## Protein content of the mouse ventral tegmental area (C57BL/6J, chronic nicotine study) [1-359 of 3239]

The ventral tegmental area is a midbrain nucleus whose dopamine neurons project to the nucleus accumbens and cortex and mediate nicotine reward. Punches of this area came from male and female C57BL/6J mice that drank nicotine or a control saccharin solution for 21 days, followed by 24 h of plain water. The ranking pools all groups.

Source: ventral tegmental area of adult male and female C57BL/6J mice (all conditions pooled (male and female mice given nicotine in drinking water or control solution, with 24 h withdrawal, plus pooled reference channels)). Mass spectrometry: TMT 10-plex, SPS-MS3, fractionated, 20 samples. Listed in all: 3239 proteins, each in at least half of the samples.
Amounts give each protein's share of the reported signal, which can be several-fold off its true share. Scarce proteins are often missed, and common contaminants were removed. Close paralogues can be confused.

gene	name	amount (ppm)
Tuba1b	Tubulin alpha-1B chain	15000
Atp1a2	Sodium/potassium-transporting ATPase subunit alpha-2	13000
Tubb4b	Tubulin beta-4B chain	12000
Atp1a3	Sodium/potassium-transporting ATPase subunit alpha-3	9800
Sptan1	Spectrin alpha chain, non-erythrocytic 1	9100
Plp1	Myelin proteolipid protein	8800
Sptbn1	Spectrin beta chain, non-erythrocytic 1	8100
Mbp	Myelin basic protein	8000
Actb	Actin, cytoplasmic 1	7200
Pkm	Pyruvate kinase PKM	6900
Dpysl2	Dihydropyrimidinase-related protein 2	6600
Dync1h1	Cytoplasmic dynein 1 heavy chain 1	6400
Gapdh	Glyceraldehyde-3-phosphate dehydrogenase	6400
Cltc	Clathrin heavy chain 1	6100
Cnp	2',3'-cyclic-nucleotide 3'-phosphodiesterase	6100
Atp5f1a	ATP synthase F(1) complex subunit alpha, mitochondrial	6000
Hspa8	Heat shock cognate 71 kDa protein	6000
Eno1	Alpha-enolase	5500
Nefm	Neurofilament medium polypeptide	5400
Nefl	Neurofilament light polypeptide	5200
Stxbp1	Syntaxin-binding protein 1	5000
Ckb	Creatine kinase B-type	4900
Atp5f1b	ATP synthase F(1) complex catalytic subunit beta, mitochondrial	4700
Aco2	Aconitate hydratase, mitochondrial	4300
Hsp90ab1	Heat shock protein HSP 90-beta	4300
Map2	Microtubule-associated protein 2	4300
Map1a	Microtubule-associated protein 1A	3900
Tubb2a	Tubulin beta-2A chain	3800
Pgk1	Phosphoglycerate kinase 1	3700
Ywhae	14-3-3 protein epsilon	3600
Atp1b1	Sodium/potassium-transporting ATPase subunit beta-1	3500
Nsf	Vesicle-fusing ATPase	3500
Map1b	Microtubule-associated protein 1B	3500
Hspd1	60 kDa heat shock protein, mitochondrial	3400
Aldoa	Fructose-bisphosphate aldolase A	3300
Ncam1	Neural cell adhesion molecule 1	3200
Mdh2	Malate dehydrogenase, mitochondrial	3200
Ldhb	L-lactate dehydrogenase B chain	3200
Plec	Plectin	3100
Got2	Aspartate aminotransferase, mitochondrial	3100
Dnm1	Dynamin-1	3000
Pgam1	Phosphoglycerate mutase 1	2900
Map6	Microtubule-associated protein 6	2900
Tubb3	Tubulin beta-3 chain	2800
Glul	Glutamine synthetase	2800
Hk1	Hexokinase-1	2700
Vdac1	Non-selective voltage-gated ion channel VDAC1	2700
Slc25a4	ADP/ATP translocase 1	2700
Hsp90aa1	Heat shock protein HSP 90-alpha	2600
Epb41l3	Band 4.1-like protein 3	2500
Ina	Alpha-internexin	2500
Basp1	Brain acid soluble protein 1	2500
Ank2	Ankyrin-2	2500
Glud1	Glutamate dehydrogenase 1, mitochondrial	2500
Syn1	Synapsin-1	2500
Stx1b	Syntaxin-1B	2400
Gnao1	Guanine nucleotide-binding protein G(o) subunit alpha	2300
Hspa4	Heat shock 70 kDa protein 4	2300
Ap2b1	AP-2 complex subunit beta	2300
Nefh	Neurofilament heavy polypeptide	2200
Mdh1	Malate dehydrogenase, cytoplasmic	2200
Immt	MICOS complex subunit Mic60	2200
Uchl1	Ubiquitin carboxyl-terminal hydrolase isozyme L1	2200
Atp6v1a	V-type proton ATPase catalytic subunit A	2100
Ap2a1	AP-2 complex subunit alpha-1	2100
Eno2	Gamma-enolase	2100
Vsnl1	Visinin-like protein 1	2100
Snap25	Synaptosomal-associated protein 25	2100
Got1	Aspartate aminotransferase, cytoplasmic	2100
Myo5a	Unconventional myosin-Va	2100
Ppia	Peptidyl-prolyl cis-trans isomerase A	2000
Atp5f1c	ATP synthase F(1) complex subunit gamma, mitochondrial	2000
Eef1a1	Elongation factor 1-alpha 1	2000
Abat	4-aminobutyrate aminotransferase, mitochondrial	2000
Tkt	Transketolase	1900
Vcp	Transitional endoplasmic reticulum ATPase	1900
Hbb-b1/Hbb-b2	Hemoglobin subunit beta-1	1900
Fh	Fumarate hydratase, mitochondrial	1900
Gdi1	Rab GDP dissociation inhibitor alpha	1900
Uqcrc2	Cytochrome b-c1 complex subunit 2, mitochondrial	1900
Sucla2	Succinate--CoA ligase [ADP-forming] subunit beta, mitochondrial	1900
Stip1	Stress-induced-phosphoprotein 1	1900
Myh10	Myosin-10	1800
Fasn	Fatty acid synthase	1800
Hba	Hemoglobin subunit alpha	1800
Idh3a	Isocitrate dehydrogenase [NAD] subunit alpha, mitochondrial	1800
Slc1a2	Excitatory amino acid transporter 2	1800
Atp1a1	Sodium/potassium-transporting ATPase subunit alpha-1	1800
Cntn1	Contactin-1	1800
Ogdh	2-oxoglutarate dehydrogenase complex component E1	1800
Slc25a12	Electrogenic aspartate/glutamate antiporter SLC25A12, mitochondrial	1700
Ywhaz	14-3-3 protein zeta/delta	1700
Ndufs1	NADH-ubiquinone oxidoreductase 75 kDa subunit, mitochondrial	1700
Cs	Citrate synthase, mitochondrial	1700
Gap43	Neuromodulin	1700
Atp2a2	Sarcoplasmic/endoplasmic reticulum calcium ATPase 2	1700
Pdhb	Pyruvate dehydrogenase E1 component subunit beta, mitochondrial	1700
Atp2b2	Plasma membrane calcium-transporting ATPase 2	1700
Cand1	Cullin-associated NEDD8-dissociated protein 1	1700
Gstm1	Glutathione S-transferase Mu 1	1700
Cfl1	Cofilin-1	1700
Prdx5	Peroxiredoxin-5, mitochondrial	1700
Ywhag	14-3-3 protein gamma	1600
Sirt2	NAD-dependent protein deacetylase sirtuin-2	1600
Gnb1	Guanine nucleotide-binding protein G(I)/G(S)/G(T) subunit beta-1	1600
Tufm	Elongation factor Tu, mitochondrial	1600
Ahcyl1	S-adenosylhomocysteine hydrolase-like protein 1	1600
Mapt	Microtubule-associated protein tau	1600
Ckmt1	Creatine kinase U-type, mitochondrial	1600
Vdac2	Non-selective voltage-gated ion channel VDAC2	1600
Pacsin1	Protein kinase C and casein kinase substrate in neurons protein 1	1600
Hspe1	10 kDa heat shock protein, mitochondrial	1600
Tpi1	Triosephosphate isomerase	1600
Cox5b	Cytochrome c oxidase subunit 5B, mitochondrial	1600
Gpi	Glucose-6-phosphate isomerase	1500
Aldh5a1	Succinate-semialdehyde dehydrogenase, mitochondrial	1500
Uba1	Ubiquitin-like modifier-activating enzyme 1	1500
Aldoc	Fructose-bisphosphate aldolase C	1500
Syn2	Synapsin-2	1500
Hspa9	Stress-70 protein, mitochondrial	1500
Cadps	Calcium-dependent secretion activator 1	1500
Pygb	Glycogen phosphorylase, brain form	1500
Cct8	T-complex protein 1 subunit theta	1500
Hspa4l	Heat shock 70 kDa protein 4L	1500
Hsph1	Heat shock protein 105 kDa	1400
Anxa6	Annexin A6	1400
Syt1	Synaptotagmin-1	1400
Pfkm	ATP-dependent 6-phosphofructokinase, muscle type	1400
Acat1	Acetyl-CoA acetyltransferase, mitochondrial	1400
Crmp1	Dihydropyrimidinase-related protein 1	1400
Eef2	Elongation factor 2	1400
Ap2a2	AP-2 complex subunit alpha-2	1400
Dlat	Dihydrolipoyllysine-residue acetyltransferase component of pyruvate dehydrogenase complex, mitochondrial	1400
Bin1	Myc box-dependent-interacting protein 1	1400
Hspa12a	Heat shock 70 kDa protein 12A	1400
Tnr	Tenascin-R	1400
Ndufa4	Cytochrome c oxidase subunit NDUFA4	1400
Atp6v0a1	V-type proton ATPase 116 kDa subunit a 1	1400
Napb	Beta-soluble NSF attachment protein	1300
Sdha	Succinate dehydrogenase [ubiquinone] flavoprotein subunit, mitochondrial	1300
Camk2b	Calcium/calmodulin-dependent protein kinase type II subunit beta	1300
Gdi2	Rab GDP dissociation inhibitor beta	1300
Calm3/Calm2/Calm1	Calmodulin-3	1300
Ldha	L-lactate dehydrogenase A chain	1300
Rtn4	Reticulon-4	1300
Arf1/Arf3/Arf2	ADP-ribosylation factor 1	1300
Pygm	Glycogen phosphorylase, muscle form	1300
Atp5po	ATP synthase peripheral stalk subunit OSCP, mitochondrial	1300
Pdia3	Protein disulfide-isomerase A3	1300
H4c1	Histone H4	1300
Synj1	Synaptojanin-1	1300
Calb2	Calretinin	1300
Pgm1	Phosphoglucomutase-1	1300
Septin7	Septin-7	1200
Mog	Myelin-oligodendrocyte glycoprotein	1200
Rab1a	Ras-related protein Rab-1A	1200
Slc25a3	Solute carrier family 25 member 3	1200
Ppp2r1a	Serine/threonine-protein phosphatase 2A 65 kDa regulatory subunit A alpha isoform	1200
Qdpr	Dihydropteridine reductase	1200
Snap91	Clathrin coat assembly protein AP180	1200
Hspa5	Endoplasmic reticulum chaperone BiP	1200
Npepps	Puromycin-sensitive aminopeptidase	1200
Prdx1	Peroxiredoxin-1	1200
Acly	ATP-citrate synthase	1200
Atp6v1b2	V-type proton ATPase subunit B, brain isoform	1200
Nme1	Nucleoside diphosphate kinase A	1200
Nfasc	Neurofascin	1200
Sh3gl2	Endophilin-A1	1200
Dmxl2	DmX-like protein 2	1200
Ywhaq	14-3-3 protein theta	1200
Tagln3	Transgelin-3	1100
Ca2	Carbonic anhydrase 2	1100
Tubb4a	Tubulin beta-4A chain	1100
Slc25a5	ADP/ATP translocase 2	1100
Dnm1l	Dynamin-1-like protein	1100
Ndrg2	Protein NDRG2	1100
Pfkp	ATP-dependent 6-phosphofructokinase, platelet type	1100
Canx	Calnexin	1100
Bcas1	Breast carcinoma-amplified sequence 1 homolog	1100
Uqcrc1	Cytochrome b-c1 complex subunit 1, mitochondrial	1100
Cct7	T-complex protein 1 subunit eta	1100
Atp6v1c1	V-type proton ATPase subunit C 1	1100
Ndufs2	NADH dehydrogenase [ubiquinone] iron-sulfur protein 2, mitochondrial	1100
Hadha	Trifunctional enzyme subunit alpha, mitochondrial	1100
Oxct1	Succinyl-CoA:3-ketoacid coenzyme A transferase 1, mitochondrial	1100
Ywhah	14-3-3 protein eta	1100
Rtn1	Reticulon-1	1100
Prdx6	Peroxiredoxin-6	1000
Atp6v1e1	V-type proton ATPase subunit E 1	1000
Opa1	Dynamin-like GTPase OPA1, mitochondrial	1000
Hist1h2bp/H2bc12/H2bc3/…	Histone H2B type 1-P	1000
Thy1	Thy-1 membrane glycoprotein	1000
Ap2m1	AP-2 complex subunit mu	1000
Yars1	Tyrosine--tRNA ligase, cytoplasmic	1000
Pc	Pyruvate carboxylase, mitochondrial	1000
Slc12a5	Solute carrier family 12 member 5	990
Macf1	Microtubule-actin cross-linking factor 1, isoforms 1/2/3/4	990
Rab3a	Ras-related protein Rab-3A	990
Gpd2	Glycerol-3-phosphate dehydrogenase, mitochondrial	980
Anxa5	Annexin A5	980
Map4	Microtubule-associated protein 4	980
Dld	Dihydrolipoyl dehydrogenase, mitochondrial	980
Tf	Serotransferrin	970
Napg	Gamma-soluble NSF attachment protein	970
Dpysl5	Dihydropyrimidinase-related protein 5	970
Cisd1	CDGSH iron-sulfur domain-containing protein 1	960
Atp5pd	ATP synthase peripheral stalk subunit d, mitochondrial	960
Vat1l	Synaptic vesicle membrane protein VAT-1 homolog-like	950
Rac1/Rac2	Ras-related C3 botulinum toxin substrate 1	950
Fscn1	Fascin	950
Aldh1l1	Cytosolic 10-formyltetrahydrofolate dehydrogenase	950
Mag	Myelin-associated glycoprotein	940
Slc6a11	Sodium- and chloride-dependent GABA transporter 3	940
Rps27a/Uba52/Ubb/…	Ubiquitin-ribosomal protein eS31 fusion protein	930
Pdha1	Pyruvate dehydrogenase E1 component subunit alpha, somatic form, mitochondrial	930
Dpysl4	Dihydropyrimidinase-related protein 4	930
P4hb	Protein disulfide-isomerase	920
Cct2	T-complex protein 1 subunit beta	910
Vat1	Synaptic vesicle membrane protein VAT-1 homolog	910
Sdhb	Succinate dehydrogenase [ubiquinone] iron-sulfur subunit, mitochondrial	910
Aak1	AP2-associated protein kinase 1	900
Snca	Alpha-synuclein	900
Dctn1	Dynactin subunit 1	900
Atp5pb	ATP synthase peripheral stalk subunit b, mitochondrial	900
Cct4	T-complex protein 1 subunit delta	900
Dnm3	Dynamin-3	900
Syp	Synaptophysin	890
Cyfip2	Cytoplasmic FMR1-interacting protein 2	890
Ndufv1	NADH dehydrogenase [ubiquinone] flavoprotein 1, mitochondrial	890
Suclg1	Succinate--CoA ligase [ADP/GDP-forming] subunit alpha, mitochondrial	890
Epb41l2	Band 4.1-like protein 2	890
Stmn1	Stathmin	890
Slc4a4	Electrogenic sodium bicarbonate cotransporter 1	890
Amph	Amphiphysin	880
Park7	Parkinson disease protein 7 homolog	880
Septin6	Septin-6	880
Pitpna	Phosphatidylinositol transfer protein alpha isoform	880
Cldn11	Claudin-11	880
Atp6v1h	V-type proton ATPase subunit H	860
Fabp5	Fatty acid-binding protein 5	860
Tomm70	Mitochondrial import receptor subunit TOM70	860
Tcp1	T-complex protein 1 subunit alpha	850
Dpysl3	Dihydropyrimidinase-related protein 3	850
Idh3g	Isocitrate dehydrogenase [NAD] subunit gamma 1, mitochondrial	850
Cycs	Cytochrome c, somatic	850
Prdx2	Peroxiredoxin-2	840
Ncdn	Neurochondrin	840
Bsn	Protein bassoon	840
Atp1b2	Sodium/potassium-transporting ATPase subunit beta-2	840
Hsp90b1	Endoplasmin	830
Ndufa10	NADH dehydrogenase [ubiquinone] 1 alpha subcomplex subunit 10, mitochondrial	830
Eif4a2	Eukaryotic initiation factor 4A-II	830
Cap1	Adenylyl cyclase-associated protein 1	820
Pdcd6ip	Programmed cell death 6-interacting protein	820
Gad2	Glutamate decarboxylase 2	820
Acsl6	Long-chain-fatty-acid--CoA ligase 6	820
Cox6b1	Cytochrome c oxidase subunit 6B1	810
Aldh1a1	Aldehyde dehydrogenase 1A1	810
Acot7	Cytosolic acyl coenzyme A thioester hydrolase	810
Asrgl1	Isoaspartyl peptidase/L-asparaginase	800
Uqcrfs1	Cytochrome b-c1 complex subunit Rieske, mitochondrial	800
Clasp2	CLIP-associating protein 2	800
Pebp1	Phosphatidylethanolamine-binding protein 1	800
Cox4i1	Cytochrome c oxidase subunit 4 isoform 1, mitochondrial	800
Atp5pf	ATP synthase peripheral stalk subunit F6, mitochondrial	800
Rufy3	Protein RUFY3	800
Glod4	Glyoxalase domain-containing protein 4	790
Rab6b	Ras-related protein Rab-6B	790
Aldh6a1	Methylmalonate-semialdehyde/malonate-semialdehyde dehydrogenase [acylating], mitochondrial	790
Slc12a2	Solute carrier family 12 member 2	790
Tuba4a	Tubulin alpha-4A chain	780
Aldh2	Aldehyde dehydrogenase, mitochondrial	780
Rhoa	Transforming protein RhoA	780
Taldo1	Transaldolase	780
Cct6a	T-complex protein 1 subunit zeta	780
Rab7a	Ras-related protein Rab-7a	770
Calr	Calreticulin	770
Cct3	T-complex protein 1 subunit gamma	770
Myo1d	Unconventional myosin-Id	770
Acadl	Long-chain specific acyl-CoA dehydrogenase, mitochondrial	760
Tln2	Talin-2	760
Cdc42	Cell division control protein 42 homolog	760
Tppp	Tubulin polymerization-promoting protein	760
Ppp3ca	Protein phosphatase 3 catalytic subunit alpha	760
Rtn3	Reticulon-3	760
Eef1g	Elongation factor 1-gamma	750
Pura	Transcriptional activator protein Pur-alpha	750
Slc3a2	Amino acid transporter heavy chain SLC3A2	750
Septin3	Neuronal-specific septin-3	750
Wdr1	WD repeat-containing protein 1	750
Otub1	Ubiquitin thioesterase OTUB1	750
Gnai2	Guanine nucleotide-binding protein G(i) subunit alpha-2	740
Ahcy	Adenosylhomocysteinase	730
Kif5b	Kinesin-1 heavy chain	730
Sod2	Superoxide dismutase [Mn], mitochondrial	730
Ppid	Peptidyl-prolyl cis-trans isomerase D	730
Acsbg1	Long-chain-fatty-acid--CoA ligase ACSBG1	720
Srcin1	SRC kinase signaling inhibitor 1	720
Lrpprc	Leucine-rich PPR motif-containing protein, mitochondrial	720
Cox5a	Cytochrome c oxidase subunit 5A, mitochondrial	720
Tpm3	Tropomyosin alpha-3 chain	720
Septin5	Septin-5	720
Dpp6	A-type potassium channel modulatory protein DPP6	720
Add1	Alpha-adducin	720
Csrp1	Cysteine and glycine-rich protein 1	720
Tmod2	Tropomodulin-2	720
H1-3	Histone H1.3	710
Camk2a	Calcium/calmodulin-dependent protein kinase type II subunit alpha	700
Psat1	Phosphoserine aminotransferase	700
Phgdh	D-3-phosphoglycerate dehydrogenase	700
Plcb1	1-phosphatidylinositol 4,5-bisphosphate phosphodiesterase beta-1	700
Mapre3	Microtubule-associated protein RP/EB family member 3	690
Cacna2d1	Voltage-dependent calcium channel subunit alpha-2/delta-1	690
Gatd3	Glutamine amidotransferase-like class 1 domain-containing protein 3, mitochondrial	690
Ndufa9	NADH dehydrogenase [ubiquinone] 1 alpha subcomplex subunit 9, mitochondrial	690
Rps3	Small ribosomal subunit protein uS3	690
Idh1	Isocitrate dehydrogenase [NADP] cytoplasmic	690
Cbr1	Carbonyl reductase [NADPH] 1	690
Eef1a2	Elongation factor 1-alpha 2	690
Cend1	Cell cycle exit and neuronal differentiation protein 1	690
Ap3b2	AP-3 complex subunit beta-2	690
Ywhab	14-3-3 protein beta/alpha	690
Vdac3	Non-selective voltage-gated ion channel VDAC3	690
Hadhb	Trifunctional enzyme subunit beta, mitochondrial	690
Lap3	Cytosol aminopeptidase	690
Ddah1	N(G),N(G)-dimethylarginine dimethylaminohydrolase 1	680
Atp6v0d1	V-type proton ATPase subunit d 1	680
Sv2a	Synaptic vesicle glycoprotein 2A	670
Rab3c	Ras-related protein Rab-3C	670
Arhgdia	Rho GDP-dissociation inhibitor 1	670
Vps35	Vacuolar protein sorting-associated protein 35	670
Cltb	Clathrin light chain B	660
Scrn1	Secernin-1	660
Gls	Glutaminase kidney isoform, mitochondrial	660
Kpnb1	Importin subunit beta-1	650
Caskin1	Caskin-1	650
Cplx2	Complexin-2	650
Lasp1	LIM and SH3 domain protein 1	650
Mapk1	Mitogen-activated protein kinase 1	650
Aars1	Alanine--tRNA ligase, cytoplasmic	640
Nckap1	Nck-associated protein 1	640
Lta4h	Leukotriene A-4 hydrolase	640
Uqcrb	Cytochrome b-c1 complex subunit 7	640
Nudc	Nuclear migration protein nudC	640
Ndufa13	NADH dehydrogenase [ubiquinone] 1 alpha subcomplex subunit 13	640
Pgd	6-phosphogluconate dehydrogenase, decarboxylating	640
Rab11b/Rab11a	Ras-related protein Rab-11B	640
Hnrnpa2b1	Heterogeneous nuclear ribonucleoproteins A2/B1	630
Cadm3	Cell adhesion molecule 3	630
Sh3glb2	Endophilin-B2	630
Pclo	Protein piccolo	630
Cct5	T-complex protein 1 subunit epsilon	630
Ndufv2	NADH dehydrogenase [ubiquinone] flavoprotein 2, mitochondrial	630
Prkcb	Protein kinase C beta type	620
Cntnap1	Contactin-associated protein 1	620
Ak3	GTP:AMP phosphotransferase AK3, mitochondrial	620
Gphn	Gephyrin	620
Etfb	Electron transfer flavoprotein subunit beta	620
Atp8a1	Phospholipid-transporting ATPase IA	620

Myelin proteins (Plp1, Mbp, Cnp) and neurofilaments (Nefm, Nefl) rank high. This is expected for a midbrain punch that includes passing fibre tracts. The astrocytic sodium pump subunit Atp1a2 and glutamine synthetase are also prominent. The 20 channels come from 16 mice; the other four are pooled reference mixes of the same samples.